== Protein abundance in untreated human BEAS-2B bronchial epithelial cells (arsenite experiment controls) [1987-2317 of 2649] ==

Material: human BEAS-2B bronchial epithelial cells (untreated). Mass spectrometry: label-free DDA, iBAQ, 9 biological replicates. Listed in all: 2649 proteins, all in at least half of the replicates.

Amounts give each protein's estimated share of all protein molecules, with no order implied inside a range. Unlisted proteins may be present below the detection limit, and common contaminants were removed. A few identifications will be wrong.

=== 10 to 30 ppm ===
AARSD1
AATF
ACAA1
ACO1
ACTL6A
ACTR10
ADAM9
ADPGK
ADSL
ALDH4A1
AP1G1
BAIAP2
CASP1
CENPB
COA7
COPG2
CPSF2
CSPG4
CSTF1
CTBP2
DAG1
DDX24
DYNC1LI2
ECPAS
EDC3
EPS8L2
FAR1
FTO
GLS
GSTM3
HBS1L
HNRNPLL
ICAM1
IGF2R
ISYNA1
KANK2
LRRC40
MACROD1
MAPK14
MAPK3
MRPL24
MSH6
MYBBP1A
NAXE
NCLN
NCOA5
NOL9
NRDC
NT5C3A
NUFIP2
NUP155
PCK2
PDS5A
PGM3
PHC2
PLS1
POR
PPA2
PPL
PPP2R5E
PRPF6
QARS1
RAI14
RBM34
RELA
RPF2
SDHAF2
SEC24C
SENP3
SMARCA5
STAU2
TCERG1
TCOF1
TPP2
UGCG
VPS4A
VPS4B
ZC3H4
ZCCHC8

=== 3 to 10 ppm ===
AAAS
ABI2
ACSS2
ADAR
AFAP1
AFG3L2
AGPAT1
AIMP2
ALDH16A1
ALDH2
ANAPC7
ANKHD1
AP1B1
AP3D1
APLP2
APPL1
ARHGEF2
ASPSCR1
ATP2C1
BAG3
BAIAP2L1
BAZ1B
BCAM
BOP1
BRD4
BYSL
CALCOCO2
CARS1
CC2D1A
CCDC22
CCDC51
CDC73
CDK4
CEP55
CHAF1B
CIP2A
CLPX
CPOX
CRAT
CSNK1D/CSNK1E
CTNNBL1
CWC27
DCTN4
DDI2
DDX10
DDX41
DDX50
DDX54
DECR1
DHX16
DHX30
DHX36
DHX38
DLGAP5
DNAJC10
DNMT1
DNTTIP2
DOHH
DPYSL3
DVL2
ECHDC1
EIF2B3
EIF2B4
EIF2B5
EPN1
EPS8
ERCC3
EXOC4
EXOC7
EXOC8
EXOSC10
FAM120A
FAM136A
FGD4
FKBP15
GABPA
GCN1
GDA
GET4
GIGYF2
GINS4
GMPR2
GNAQ
GOLIM4
GPATCH4
GPR180
GSDME
GSTO1
GTF2E2
GTF2I
GTF3C5
HADHB
HCCS
HCFC1
HDGFL2
HDHD2
HELLS
HMMR
HOOK3
HSPA14
HTATSF1
HTRA2
IDE
IDH3G
ILVBL
INCENP
ITGB4
ITGB5
JUP
KIAA2013
KIF15
KIF20A
KIF2A
KLC2
KRI1
LARP4
LAS1L
LETM1
LMF2
LPP
LRRFIP2
LSR
LTV1
LUZP1
LYAR
MAP2K2
MARK2
MCTS1
MCU
MEPCE
MID1
MOGS
MRPL1
MRPS31
MTFR1L
MTHFD1L
MTMR9
MYO6
NAPG
NDC80
NDUFA10
NDUFV1
NEK7
NEK9
NIT1
NMD3
NOMO3/NOMO2
NOP53
NPR3
NSUN2
NT5DC1
NUP107
NUP160
NUP214
NUP98
NXN
OGA
OPTN
OSBP
OXSR1
P4HTM
PAPOLA
PCM1
PFKM
PITRM1
PJA2
PLCB3
PLOD1
PMPCA
PMVK
POLA2
POLR2A
POLR2B
PPAN
PPIE
PPP2R1B
PPP3CA
PPP6R3
PRKCI
PSEN1
PTPN2
PUM2
PUM3
QTRT1
RAB3GAP2
RABGAP1
RAD50
RANBP2
RAP2B
RBM10
RBM17
RBM28
RFC5
RNMT
ROCK2
SAAL1
SAFB2
SART3
SCAF4
SCCPDH
SEC31A
SELENBP1
SETD3
SHCBP1
SLC25A22
SLC35B2
SLC4A2
SMARCB1
SMARCC1
SMARCD2
SNX4
SON
SORT1
SP100
SPART
SPATS2
SPDL1
STK24
STRN4
SUN1
TACC1
TBL2
TFB1M
TGFB1I1
THBS1
THOP1
THUMPD3
TIMM44
TKFC
TM9SF4
TMEM30A
TOE1
TP53BP1
TPX2
TRIP10
TRMT1
TTLL12
U2SURP
UBA3
UBA6
UBE3A
UBQLN4
UBXN4
UFL1
UTP6
VAC14
VPS26B
VTI1A
VWA5A
WASL
WDHD1
ZC3H14